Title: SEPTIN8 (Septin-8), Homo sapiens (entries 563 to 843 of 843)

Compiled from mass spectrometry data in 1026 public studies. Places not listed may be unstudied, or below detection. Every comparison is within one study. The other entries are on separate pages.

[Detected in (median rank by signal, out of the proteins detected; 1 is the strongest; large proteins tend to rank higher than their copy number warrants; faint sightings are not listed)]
  SIG-M5 cells; #3100 of 5800 (1 study)
  HFFF2 cells (Homo sapiens with Human betaherpesvirus 5); #3400 of 6800 (1 study)
  WaGa cells (Homo sapiens with Merkel cell polyomavirus); #2600 of 4000 (1 study)
  blastocyst; #3200 of 5800 (1 study)
  prostate cancer cells; #3800 of 8400 (2 studies, 3200 to 4400)
  KBM-7 cells; #3600 of 7500 (1 study)
  iPSC-derived neurons; #3600 of 7500 (4 studies, 2200 to 4100)
  KG-1a cells; #3300 of 6000 (1 study)
  pluripotent stem cell-derived neurons; #2700 of 4100 (1 study)
  valve interstitial cells; #3700 of 7600 (1 study)
  1BR3-hTERT cells; #3600 of 7400 (1 study)
  kidney cortex; #3400 of 6200 (1 study)
  HEL cells; #3200 of 5500 (1 study)
  PLB-985 cells; #3300 of 5900 (1 study)
  U-937 cells; #3400 of 6400 (3 studies, 2500 to 3700)
  N/TERT-1 keratinocytes; #3600 of 6900 (1 study)
  bile duct; #2900 of 4600 (1 study)
  embryonic stem cells; #3900 of 8100 (4 studies, 1500 to 4600)
  SiHa cells (Homo sapiens with Human papillomavirus type 16); #2700 of 3900 (1 study)
  HEK293 Flp-In cells; #4000 of 8400 (1 study)
  MRC-5 cells (Homo sapiens with Simian adenovirus Y25 with Severe acute respiratory syndrome coronavirus 2); #3400 of 5900 (1 study)
  HCT-15 cells; #3400 of 5900 (2 studies, 3000 to 3700)
  OPM-2 cells; #4000 of 8100 (1 study)
  iPSC-derived neuronal cells; #3900 of 7600 (1 study)
  jejunal mucosa; #3600 of 6400 (1 study)
  Panc 10.05 cells; #3300 of 5500 (1 study)
  HL-60 cells; #3000 of 4500 (2 studies, 2400 to 3700)
  LM2 cells; #3800 of 7100 (1 study)
  SD-1 cells; #3400 of 5700 (1 study)
  NB4 cells; #3500 of 6000 (1 study)
  gingival fibroblasts (Homo sapiens with Human alphaherpesvirus 1); #3300 of 5200 (1 study)
  Ewing sarcoma xenograft tumors (Homo sapiens with Mus musculus); #3400 of 5600 (1 study)
  AML cells; #3700 of 6300 (2 studies, 3000 to 4300)
  OCI-AML5 cells; #3500 of 5900 (1 study)
  Huh7 cells; #4000 of 7400 (8 studies, middle half 3000 to 4200)
  jejunal enterocytes; #3700 of 6200 (1 study)
  NB1 cells; #4300 of 8300 (2 studies, 4000 to 4700)
  U1 cells (Homo sapiens with Human immunodeficiency virus 1); #3800 of 6400 (1 study)
  JJN-3 cells; #4400 of 8400 (1 study)
  iPSC-derived midbrain progenitor cells; #3900 of 6700 (1 study)
  1321N1 cells; #5000 of 11000 (1 study)
  jejunal enteroids; #3900 of 6700 (1 study)
  pelvis bone marrow; #3600 of 5500 (1 study)
  colon cancer cells; #3800 of 6100 (1 study)
  GP2d cells; #3900 of 6200 (1 study)
  cancer cell lines; #4000 of 6600 (1 study)
  MV4-11 cells; #4000 of 6300 (6 studies, 2500 to 4300)
  Huh7 cells (Homo sapiens with MERS coronavirus); #4200 of 6900 (1 study)
  MM6 cells; #3900 of 5900 (1 study)
  LP-1 cells; #4600 of 8100 (1 study)
  proximal tubular epithelial cells; #4100 of 6400 (1 study)
  MOLM-13 cells; #4200 of 6600 (2 studies, 2200 to 6300)
  peripheral blood mononuclear cells; #4300 of 6600 (1 study)
  A673 cells; #4200 of 6300 (1 study)
  HEL92.1.7 cells; #4000 of 5800 (1 study)
  Mono-Mac-6 cells; #4100 of 6000 (1 study)
  A549-hACE2 cells; #4400 of 6700 (1 study)
  A549-hACE2 cells (Homo sapiens with Severe acute respiratory syndrome coronavirus 2); #4400 of 6700 (1 study)
  Huh7 cells (Homo sapiens with SARS coronavirus); #4400 of 6500 (1 study)
  A549 cells (Homo sapiens with Simian adenovirus Y25 with Severe acute respiratory syndrome coronavirus 2); #4400 of 6400 (1 study)
  D283 Med cells; #5600 of 9600 (1 study)
  iPSC-derived dopaminergic neurons; #5500 of 8800 (1 study)
  trophectoderm-like cells; #5500 of 8600 (1 study)

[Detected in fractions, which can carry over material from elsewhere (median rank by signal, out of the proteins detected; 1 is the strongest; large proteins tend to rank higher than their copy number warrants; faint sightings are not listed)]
  cerebral cortex, sarkosyl-insoluble fraction; #17 of 1800 (1 study)
  brain white matter, myelin; #64 of 4600 (1 study)
  spinal cord, synaptoneurosomes; #150 of 5500 (1 study)
  frontal cortex, high-speed pellet; #140 of 1100 (1 study)
  cerebral cortex, synaptosomes; #130 of 840 (1 study)
  brain, sarkosyl-insoluble fraction; #260 of 2500 (1 study)
  subventricular zone, extracellular matrix; #150 of 700 (1 study)
  BEAS-2B cells, nucleus; #360 of 3600 (1 study)
  middle frontal gyrus, membranes; #260 of 1700 (1 study)
  brain, total lysate; #210 of 1100 (1 study)
  cingulate gyrus, sarkosyl-insoluble fraction; #220 of 1100 (1 study)
  brain, extracellular matrix; #240 of 1200 (1 study)
  frontal cortex, extracellular matrix; #210 of 900 (1 study)
  keratinocytes, integrin adhesion complexes; #270 of 1500 (1 study)
  hippocampus, lysis buffer extract; #470 of 4300 (1 study)
  spinal cord, insoluble fraction; #190 of 690 (1 study)
  brain, extracellular vesicles; #370 of 2400 (2 studies, 210 to 520)
  ASC52telo cells, extracellular vesicles; #460 of 3700 (1 study)
  frontal cortex, sarkosyl-insoluble fraction; #360 of 2100 (1 study)
  cerebral cortex, microvessels; #610 of 6100 (1 study)
  frontal cortex, aggregate-depleted supernatant; #340 of 1500 (1 study)
  hippocampus, RIPA buffer extract; #570 of 4200 (1 study)
  cerebral cortex, synaptoneurosomes; #660 of 5400 (1 study)
  Brodmann area 39 cortex, sarkosyl-insoluble fraction; #330 of 1200 (1 study)
  Jurkat cells, extracellular vesicles; #380 of 1600 (1 study)
  MCF7 cells, extracellular vesicles; #530 of 2600 (1 study)
  glioblastoma cells, mitochondria-associated membranes; #900 of 7500 (1 study)
  HBEC34-KT cells, culture medium; #780 of 5000 (1 study)
  NCCIT cells, membranes; #670 of 3400 (1 study)
  MCF7 cells, membrane and organelle fraction; #500 of 1800 (1 study)
  angular gyrus, sarkosyl-insoluble fraction; #1000 of 7500 (1 study)
  fibroblasts, organelles; #990 of 6700 (1 study)
  angular gyrus, Sarkosyl-soluble fraction; #770 of 4000 (1 study)
  fibroblasts, organelles (Homo sapiens with Murine respirovirus); #1000 of 6700 (1 study)
  glioblastoma cells, culture medium; #590 of 2300 (1 study)
  white matter, extracellular vesicles; #760 of 3500 (1 study)
  fibroblasts, nucleus (Homo sapiens with Murine respirovirus); #1100 of 6600 (1 study)
  fibroblasts, nucleus; #1200 of 6600 (1 study)
  retina, RIPA buffer extract; #1100 of 4600 (1 study)
  retinal pigment epithelium, mitochondria-enriched fraction; #1000 of 4100 (1 study)
  HUVEC, culture medium; #920 of 3100 (1 study)
  HCT116 cells, nucleus; #1100 of 4700 (1 study)
  MDA-MB-231 cells, nucleus; #1200 of 4600 (1 study)
  LS1034 cells, culture medium; #1300 of 5700 (1 study)
  HEK293T cells, microsomes; #1400 of 6400 (1 study)
  IMR-90 cells, soluble fraction; #1600 of 7100 (1 study)
  HEK293F cells, cytoplasm; #1500 of 5700 (1 study)
  engineered vascular tissue, ECM-enriched extract (guanidine); #1700 of 7800 (1 study)
  iPSC-derived cardiac fibroblast matrix, decellularized extracellular matrix; #1500 of 5700 (1 study)
  HEK293F cells, nucleus; #1400 of 5100 (1 study)
  engineered vascular tissue, soluble extract; #2300 of 8100 (1 study)

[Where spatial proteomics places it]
  plasma membrane (UniProt gives cytoplasm and cytoskeleton); HFFF2 cells, U2OS cells, iNeurons
  cytosol; SGBS adipocytes, SGBS preadipocytes

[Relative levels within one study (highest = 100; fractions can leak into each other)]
  MCF7 cells 100, HCC1187 cells 86, HCC70 cells 79, HCC1937 cells 64, down to SK-BR-3 cells 40
  HCC1419 cells 100, T47D cells 89, MCF7 cells 83, BT-20 cells 76, down to HCC1143 cells 36
  liver sinusoidal endothelial cells 100, hepatic stellate cells 87, Kupffer cells 16, hepatocytes 3
  foreskin fibroblasts 100, embryoid bodies 93, induced pluripotent stem cells 53
  HT-29 cells 100, RKO cells 66, induced pluripotent stem cells 38
  embryoid bodies 100, foreskin fibroblasts 47, embryonic stem cells 45
  ACHN cells 100, Caki-1 cells 100, A-498 cells 83, Caki-2 cells 62, down to ECRF24 cells 20
  UT-7 cells 100, OCI-AML3 cells 55, ML-2 cells 48, PL-21 cells 35, down to MOLM-13 cells 4
  P12-ICHIKAWA cells 100, TALL-104 cells 96, COG-LL-394h cells 94, COG-LL-356h cells 87, down to COG-LL-355h cells 13
  P12-ICHIKAWA cells 100, CCRF-SB cells 83, TANOUE cells 78, DND-41 cells 74, down to COG-LL-355h cells 15
  COR-L24 cells 100, KYSE-270 cells 73, SU.86.86 cells 57, TT cells 24
  MKN cells 100, HFE cells 85, NUGC cells 27
  iPSC-derived endothelial cells 100, HUVEC 88, induced pluripotent stem cells 37
  CAL-33 cells 100, SK-N-AS cells 84, HEK293T cells 50, Jurkat cells 31
  stromal vascular fraction 100, white adipose tissue 89, adipocytes 28
  RPE1 cells 100, U2OS cells 86, HEK293T cells 65, HCT116 cells 51
  SNU-182 cells 100, SNU-387 cells 83, HuH-6 cells 49, PH5CH hepatocytes 30, down to PLC/PRF/5 cells 10
  MCF7 cells 100, A431 cells 97, K562 cells 73, NCI-H2030 cells 51, down to Jurkat cells 25
  SW1990 cells 100, AsPC-1 cells 72, PANC-1 cells 47, MIA PaCa-2 cells 46, down to HPAC cells 17
  SNU-182 cells 100, SNU-387 cells 83, Huh-6 cells 49, PH5CM-LTb1 cells 31, down to PLC/PRF/5 cells 10
  GIN31 cells 100, GIN28 cells 63, GIN8 cells 52, astrocytes 38
  SK-OV-3 cells 100, KURAMOCHI cells 90, CaOV3 cells 89, JHOC-5 cells 60, down to A2780 cells 22
  fractions of neural stem cells: cytosol 100, whole 82, nucleus 30
  K562 cells 100, NOMO-1 cells 65, MOLM-16 cells 17
  fractions of HEK293T cells: whole 100, microsomes 75, SEC61b-positive ER membrane vesicles 39
  fractions of MDA-MB-231 cells: large extracellular vesicles 100, small extracellular vesicles 53, motile vesicles 49, blebbisomes 32

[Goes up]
  human A549 lung carcinoma cells (lysate); actinomycin D + nutlin-3a vs untreated: 2.1-fold (n=3)
  primary B cells isolated from human peripheral blood and cultured; EBV infection (28 days) vs uninfected: 1.6-fold (n=3)
  human Calu-3 cells; SARS-CoV-2 infection (24 h) vs mock: 1.6-fold (n=3)
  human neocortex-derived neuroepithelial stem cell cultures; 60 days of differentiation vs undifferentiated stem cells: 1.9-fold (n=3)
  human neocortex-derived neuroepithelial stem cell cultures; 90 days of differentiation vs undifferentiated stem cells: 2.3-fold (n=3)
  human neocortex-derived neuroepithelial stem cell cultures; 120 days of differentiation vs undifferentiated stem cells: 2.6-fold (n=2)
  embryoid bodies differentiated from human hi12 iPSCs vs human hi12 induced pluripotent stem cells; embryoid bodies vs iPSCs: 1.7-fold (n=3)
  embryoid bodies differentiated from human H9 embryonic stem cells vs human H9 embryonic stem cells; embryoid body differentiation vs undifferentiated stem cells: 1.5-fold (n=3)
  embryoid bodies differentiated from human HS980 embryonic stem cells vs human HS980 embryonic stem cells; embryoid body differentiation vs undifferentiated stem cells: 2.2-fold (n=3)
  human HEK293 cells; MRPS27 knockout vs wild type: 1.8-fold (n=4)
  human HEK293 cells; COX6B1 knockout vs wild type: 1.7-fold (n=3)
  human HEK293 cells; ATP5F1B knockout vs wild type: 1.7-fold (n=3)
  human HEK293 cells; SDHA knockout vs control: 1.6-fold (n=3)
  human HEK293T cells; chronic heat stress 39 °C for 4 days vs 37 °C, Hsp90α knockout: 1.7-fold (n=3)
  human HEK293T cells; chronic heat stress 39 °C for 4 days vs 37 °C, Hsp90β knockout: 1.8-fold (n=3)
  human HEK293T cells; miR-34a vs negative control siRNA: 1.3-fold (n=5)
  human HEK293T cells; abasic-modified miR-34a vs negative control siRNA: 1.3-fold (n=5)
  human hematopoietic stem cells cultured ex vivo; day 11 vs day 7 of culture: 4.6-fold (n=4)
  human induced pluripotent stem cells undergoing hepatogenic differentiation; day 12 of hepatogenic differentiation vs day 0 undifferentiated: 4.5-fold (n=4)
  human induced pluripotent stem cells undergoing hepatogenic differentiation; day 12 of HC3X differentiation vs day 0 undifferentiated: 3.8-fold (n=4)
  human induced pluripotent stem cells undergoing hepatogenic differentiation; day 20 of HC3X differentiation vs day 0 undifferentiated: 6.5-fold (n=4)
  human HT-1080 fibrosarcoma cells; miR-940 overexpression vs control pre-miR transfection: 2.2-fold (n=4)
  human HT-29 colorectal adenocarcinoma cells; 25 µM mitragynine (24 h) vs DMSO vehicle: 1.6-fold (n=5)
  induced hepatocytes differentiated from human iPSCs in culture vs human induced pluripotent stem cells; induced hepatocytes vs iPSCs, both control: 2.4-fold (n=5)
  H9 human embryonic stem cells differentiating into induced neurons by NGN2 induction; day 2 vs day 0 of neuronal differentiation: 1.3-fold (n=2)
  H9 human embryonic stem cells differentiating into induced neurons by NGN2 induction; day 4 vs day 0 of neuronal differentiation: 1.5-fold (n=2)
  H9 human embryonic stem cells differentiating into induced neurons by NGN2 induction; day 6 vs day 0 of neuronal differentiation: 1.6-fold (n=2)
  H9 human embryonic stem cells differentiating into induced neurons by NGN2 induction; day 8 vs day 0 of neuronal differentiation: 1.7-fold (n=2); this study has 2 more such comparisons
  human iPSC-derived cardiomyocytes; day 60 vs day 5 of maturation, wild type: 2.5-fold (n=3)
  human iPSC-derived cardiomyocytes; day 60 vs day 5 of maturation, cTnC D65A mutant: 3.2-fold (n=3)
  human iPSC-derived endothelial cells vs human induced pluripotent stem cells; iPSC-derived endothelial cells (day 21) vs undifferentiated iPSCs: 2.8-fold (n=3)
  human induced pluripotent stem cells differentiated into keratinocytes in culture; day 17 of differentiation vs day 0: 5.1-fold (n=5)
  kidney organoids differentiated from human induced pluripotent stem cells; day 34 vs day 22 of differentiation: 1.6-fold (n=3)
  RIPA-soluble protein fraction of human liver tissue; severe alcohol-related hepatitis vs healthy liver: 3-fold (n=11)
  RIPA-soluble protein fraction of human liver tissue; alcohol-related cirrhosis vs healthy liver: 2.4-fold (n=11)
  mitochondria isolated from human MCF-7 cells; hypoxia (1% O2) vs normoxia: 2.1-fold
  human MDA-MB-231 breast cancer cells; palbociclib (7 days) vs DMSO, in serum-containing medium: 1.7-fold (n=2)
  human MDA-MB-231 breast cancer cells; palbociclib (7 days) vs DMSO, serum-free medium for the last 24 h: 1.6-fold (n=3)
  serum-free culture medium of human MDA-MB-231 breast cancer cells; palbociclib (7 days) vs DMSO: 1.7-fold (n=3)
  3D neural stem cell spheroids derived from human SBAD2 iPSCs by neural induction vs human SBAD2 induced pluripotent stem cells; day 21 neural stem cells vs day 0 iPSCs: 2.3-fold (n=5)
  human OCI-Ly18 diffuse large B cell lymphoma cells; EZH2 inhibitor vs DMSO: 2.2-fold (n=4)
  human OCI-Ly18 diffuse large B cell lymphoma cells; DOT1L inhibitor plus EZH2 inhibitor vs DMSO: 2.4-fold (n=4)
  human OCI-Ly8 diffuse large B cell lymphoma cells; EZH2 inhibitor vs DMSO: 1.7-fold (n=4)
  human PANC-1 pancreatic cancer cells; RMC-7977 (168 h) vs DMSO: 1.5-fold (n=3)
  formalin-fixed paraffin-embedded pancreas tissue from people; pancreatic ductal adenocarcinoma vs normal: 1.6-fold (n=9)
  human RD-ES Ewing sarcoma cells with doxycycline-inducible EWSR1-FLI1 shRNA; doxycycline-induced EWSR1-FLI1 knockdown vs untreated: 1.9-fold (n=3)
  human ReNcell neural stem cells differentiated into neurons; day 8 vs day 0 of neuronal induction, 2D culture: 1.9-fold (n=2)
  human ReNcell neural stem cells differentiated into neurons; day 18 vs day 0 of neuronal induction, 2D culture: 2.2-fold (n=2)
  human ReNcell neural stem cells differentiated into neurons; day 3 vs day 0 of neuronal induction, 3D culture: 1.5-fold (n=2)
  human ReNcell neural stem cells differentiated into neurons; day 8 vs day 0 of neuronal induction, 3D culture: 1.6-fold (n=2)
  human ReNcell neural stem cells differentiated into neurons; day 18 vs day 0 of neuronal induction, 3D culture: 1.7-fold (n=2)
  human SH-SY5Y neuroblastoma cells; heterozygous USP7 knockout vs wild type, differentiated: 1.5-fold (n=3)
  human pluripotent stem cells differentiating into cerebral organoids; 8 days vs 0 min of differentiation: 1.4-fold (n=4)
  human naive pluripotent stem cells differentiated in 2D culture toward trophectoderm; 2% DMSO vs N2B27 medium without DMSO: 2.3-fold
  human U251 glioblastoma cells under continuous temozolomide treatment; temozolomide for 6 days vs untreated: 1.6-fold (n=5)

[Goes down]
  human A1847 ovarian cancer cells; thalidomide-degrader-resistant vs parental: 1.8-fold (n=4)
  human A549 cells; influenza A virus infection (18 h) vs mock: 1.7-fold (n=3)
  adrenal gland tissue from children; adrenocortical tumour vs normal adrenal tissue: 2.1-fold (n=32)
  primary B cells isolated from human peripheral blood and cultured; EBV infection (2 days) vs uninfected: 1.4-fold (n=3)
  human bone marrow-derived mesenchymal stromal cells expanded in culture; adipogenic differentiation (14 days) vs undifferentiated: 4.2-fold (n=5)
  human BT-549 breast cancer cells vs human MCF-10A breast epithelial cells; BT-549 triple-negative breast cancer cells vs non-tumorigenic MCF-10A cells: 2.1-fold (n=9)
  brain microvessels isolated from post-mortem human cortex; development group (neonates and infants) vs children and adults: 2.7-fold (n=10)
  adipocytes differentiated in culture from stromal vascular fraction cells of human subcutaneous adipose tissue; rosiglitazone vs solvent control: 2.2-fold (n=7)
  human HCT116 colorectal cancer cells; BRG1 knockout after 8 months vs early time point: 1.4-fold (n=2)
  immature hepatocytes (day 16 of differentiation) derived from human embryonic stem cells; HNF4A DNA-binding domain deletion vs wild type, at day 16: 1.7-fold (n=4)
  human HMC3 microglial cells; narciclasine (24 h) vs DMSO: 1.5-fold (n=3)
  human HMC3 microglial cells; Torin2 (24 h) vs DMSO: 1.8-fold (n=3)
  secreted proteins in serum-free conditioned medium of human HS-5 bone marrow stromal cells; LYN knockout vs wild type: quantified only in LYN WT (n=3)
  infrarenal abdominal aorta tissue from human adults; aneurysm tissue without thrombus vs control aorta: 1.7-fold (n=5)
  decellularized extracellular matrix deposited by iPSC-derived cardiac fibroblasts; pro-fibrotic conditions (no bFGF, higher seeding density) vs control (bFGF): 4.1-fold (n=3)
  human induced pluripotent stem cells differentiated into keratinocytes in culture; passage 0 vs day 17 of differentiation: 1.6-fold (n=5)
  human KOLF2.1J iPSCs differentiated into neurons in culture; day 3 of neuronal differentiation vs undifferentiated iPSCs: 1.7-fold (n=5)
  human KOLF2.1J iPSCs differentiated into neurons in culture; day 7 of neuronal differentiation vs undifferentiated iPSCs: 2.7-fold (n=5)
  human KOLF2.1J iPSCs differentiated into neurons in culture; day 10 of neuronal differentiation vs undifferentiated iPSCs: 1.6-fold (n=5)
  human NGN3-inducible iPSC-derived neurons (NGN3m line) differentiated in culture; day 5 vs day 0 of doxycycline-induced NGN3 differentiation: quantified only in Day 0 (n=3)
  lysosomes isolated by Lyso-IP from human K562 CRISPRi cells (total lysosomal extract); ATP6V1E1 knockdown vs non-targeting control: 1.8-fold (n=3)
  human K562 chronic myeloid leukemia cells and their imatinib-resistant derivative ImR; imatinib-resistant ImR vs parental K562, both drug-free: 2.3-fold (n=4)
  fresh-frozen tumour tissue from patients with liver or bile duct cancers; hepatocellular carcinoma vs intrahepatic cholangiocarcinoma on normal liver: 2.7-fold (n=6)
  human LNCaP prostate cancer cells vs human RWPE-1 benign prostate epithelial cells; LNCaP prostate cancer cells vs benign RWPE-1 cells, both in MEM: 2.1-fold (n=3)
  human MDA-MB-231 breast cancer cells vs human MCF-10A breast epithelial cells; MDA-MB-231 triple-negative breast cancer cells vs non-tumorigenic MCF-10A cells: 1.8-fold (n=9)
  single human PC3 prostate cancer cells; cisplatin-induced drug-resistant cells vs parental: 1.7-fold (n=72)
  in vitro differentiated human SGBS adipocytes; 10 µM TBBPS vs DMSO (8 days): 1.8-fold (n=4)
  in vitro differentiated human SGBS adipocytes; 10 µM TCBPS vs DMSO (8 days): 1.8-fold (n=4)
  patient-derived SU-DIPGXIII diffuse midline glioma cells; FB23-2 (8 µM, 24 h) vs DMSO: 2.5-fold (n=3)
  chromatin fraction of human U2OS cells; H2O2 (60 min) vs untreated: 1.5-fold (n=4)
  human UM-Chor1 chordoma cells expressing Cas9; TBXT-inhibiting DARPin D4 vs control DARPin E3_5, both with non-targeting sgRNA: 1.5-fold (n=3)
  tissue-engineered human veins; reconditioning with whole blood vs decellularized: 1.3-fold (n=15)
  laser-microdissected formalin-fixed post-mortem human brain tissue; MS chronic inactive lesion vs control white matter: 2.3-fold (n=3)
  laser-microdissected formalin-fixed post-mortem human brain tissue; MS chronic inactive lesion vs MS periplaque white matter: 2.4-fold (n=3)

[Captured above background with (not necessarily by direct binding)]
  PhastID proximity-labeling streptavidin pull-downs from human A549 cells; wild-type KRAS PhastID pull-down vs no-bait control: quantified only in KRAS WT bait (n=3)
  PhastID proximity-labeling streptavidin pull-downs from human A549 cells; KRAS G12C PhastID pull-down vs no-bait control: quantified only in KRAS G12C bait (n=3)
  PhastID proximity-labeling streptavidin pull-downs from human A549 cells; KRAS G12D PhastID pull-down vs no-bait control: quantified only in KRAS G12D bait (n=3)
  PhastID proximity-labeling streptavidin pull-downs from human A549 cells; KRAS G12V PhastID pull-down vs no-bait control: quantified only in KRAS G12V bait (n=3)
  pull-downs with NeutrAvidin beads from lysates of human bone marrow stromal cells; 6psHA pull-down vs biotin alone: quantified only in 6psHA (n=5)
  pull-downs with NeutrAvidin beads from lysates of human bone marrow stromal cells; ppsHA pull-down vs biotin alone: quantified only in ppsHA (n=5)
  pull-downs with NeutrAvidin beads from lysates of human bone marrow stromal cells; heparin pull-down vs biotin alone: quantified only in heparin (n=5)
  immunoprecipitates from DSP-crosslinked human HCT116 cells; anti-Protrudin immunoprecipitation vs no-antibody control: quantified only in Protrudin IP (n=3)
  anti-IGF2BP3 or control IgG immunoprecipitates from human HCT116 cells; anti-IGF2BP3 pull-down vs control IgG, DMSO vehicle: 19-fold (n=3)
  anti-IGF2BP3 or control IgG immunoprecipitates from human HCT116 cells; anti-IGF2BP3 pull-down vs control IgG, tunicamycin: 18-fold (n=3)
  anti-IGF2BP3 or control IgG immunoprecipitates from human HCT116 cells; anti-IGF2BP3 pull-down with RNase wash vs control IgG, DMSO vehicle: 21-fold (n=3)
  streptavidin bead pull-downs from human HEK293 cell lysate; biotinylated papaverine pull-down vs biotinylated linker control pull-down: 2-fold (n=3, technical repeats)
  streptavidin-bead pull-downs from human HEK293T cell lysate; chromatosome (unmodified H1.2) pull-down vs empty beads: quantified only in chromatosome unmodified (n=3)
  anti-EGFP pull-downs from human HEK293T cells; EGFP-SEPT6 with RID-CA pull-down vs empty vector control: quantified only in SEPT6 + RID-CA (n=3)
  anti-EGFP pull-downs from human HEK293T cells; EGFP-SEPT6 with RID-WT pull-down vs empty vector control: quantified only in SEPT6 + RID-WT (n=3)
  anti-EGFP pull-downs from human HEK293T cells; EGFP-SEPT6-4KR with RID-WT pull-down vs empty vector control: quantified only in SEPT6-4KR + RID-WT (n=3)
  human Group 3 medulloblastoma cells; NDP52 IP vs control IP, both irradiated: quantified only in NDP52 IP irradiated (n=3)
  streptavidin pull-downs from patient-derived glioblastoma culture U3017MG; endocytosed biotinylated capture vs control capture, hypoxia: quantified only in Endocytosed hypoxia (n=3)
  streptavidin-type (NeutrAvidin) enrichment of probe-labelled proteins from human SJSA-1 cells; OB-b3 probe vs parent compound OB-b alone: 2.7-fold (n=4)

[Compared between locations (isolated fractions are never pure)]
  Homo sapiens A549 cells; late vs early endosomes, infected without amphotericin B: 1.7-fold lower (n=3)
  Homo sapiens; primary adipocytes vs stromal vascular fraction: 3.5-fold lower (n=7)
  Homo sapiens; artery vs adjacent parenchyma, non-demented control: 2.6-fold lower (n=4)
  cortical brain tissue of healthy adult humans; isolated cerebral vessels vs bulk cortical tissue: 6.6-fold lower (n=4)
  Homo sapiens; cultured fibroblasts vs cultured keratinocytes: 2.1-fold lower (n=5)
  Homo sapiens; fibroblasts vs iPSCs: 1.8-fold higher (n=3)
  human HEK293T cells expressing cleavable epitope-tagged REEP5; microsomes vs cell lysate: 1.6-fold lower (n=3)
  human HEK293T cells expressing cleavable epitope-tagged SEC61b; microsomes vs cell lysate: 1.4-fold lower (n=3)
  Homo sapiens; hepatic stellate cells vs hepatocytes: 31-fold higher (n=3)
  Homo sapiens; HT-29 cells vs iPSCs: 2.6-fold higher (n=3)
  Homo sapiens; HUVECs vs iPSCs: 2.4-fold higher (n=3)
  Homo sapiens; hiPS cells vs HEK293 cells, both carrying inducible KRAB-dCas9: 6-fold lower (n=3)
  extracellular vesicles from conditioned medium of human Jurkat cells; 100,000 g pellet vs 10,000 g pellet: 2.5-fold lower (n=3)
  Homo sapiens; KURAMOCHI vs OVSAHO cells: 1.6-fold higher (n=6)
  Homo sapiens; KURAMOCHI vs NIHOVCAR3 cells: 1.5-fold higher (n=6)
  Homo sapiens; liver sinusoidal endothelial cells vs hepatocytes: 35-fold higher (n=3)
  Homo sapiens; MCF-7 vs HEK293 cells: 2.9-fold higher (n=3)
  human neural stem cells; nucleus vs whole cell input: 2.5-fold lower (n=4)
  human neural stem cells; nucleus vs cytosol: 3.1-fold lower (n=4)
  Homo sapiens; hSYN1::dTomato+ neurons vs SOX2::EGFP+ progenitors at day 90: 1.5-fold lower (n=3)
  Homo sapiens; hSYN1::dTomato+ neurons vs SOX2::EGFP+ progenitors at day 120: 1.5-fold lower (n=3)
  Homo sapiens; stroma vs tumor epithelium: 1.6-fold higher (n=15)
  Homo sapiens; RKO cells vs iPSCs: 1.7-fold higher (n=3)
  Homo sapiens; skull vs vertebra: 1.5-fold higher (n=15)
  Homo sapiens; fibroblast-like synoviocytes vs mesenchymal stromal cells: 2.9-fold higher (n=5)
  Homo sapiens white matter; purified myelin vs white matter homogenate: 1.8-fold higher (n=2)
  laser-microdissected formalin-fixed post-mortem human brain tissue; white matter vs cortex in control brain: 2.2-fold higher (n=3)

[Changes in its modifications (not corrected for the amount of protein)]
  S10 phosphorylation (Q92599): human 5637 bladder cancer cells; hypoxia and glucose deprivation vs normoxia and glucose-replete: 2.1-fold higher (n=3)
  S20 phosphorylation (Q92599): human DLD-1 cells; 10% serum (10 min) vs untreated: 13-fold higher (n=4)
  S20 phosphorylation (Q92599): human ML-1 cells; 10% serum (10 min) vs untreated: 8.1-fold lower (n=4)
  S321 phosphorylation (Q92599): human retinal pigment epithelial cells; okadaic acid vs untreated: 3.5-fold higher (n=3)